== LARS1, Leucine--tRNA ligase, cytoplasmic, Bos taurus ==

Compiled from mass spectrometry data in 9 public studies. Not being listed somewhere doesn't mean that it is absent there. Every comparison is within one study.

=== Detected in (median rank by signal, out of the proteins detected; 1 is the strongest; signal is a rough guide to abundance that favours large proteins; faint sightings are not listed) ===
* blastocyst [rank 260 of 2200 (2 studies, 160 to 370)]
* granulosa cells [rank 370 of 4100 (1 study)]
* 8-12 cell embryo [rank 240 of 1600 (1 study)]
* arcuate nucleus [rank 430 of 4300 (1 study)]
* rumen epithelium [rank 450 of 3000 (1 study)]
* embryo [rank 360 of 1700 (1 study)]
* kidney [rank 760 of 5200 (1 study)]
* 4-6 cell embryo [rank 490 of 1600 (1 study)]
* endometrial epithelial cells [rank 800 of 1700 (1 study)]
* submandibular gland [rank 1600 of 3100 (1 study)]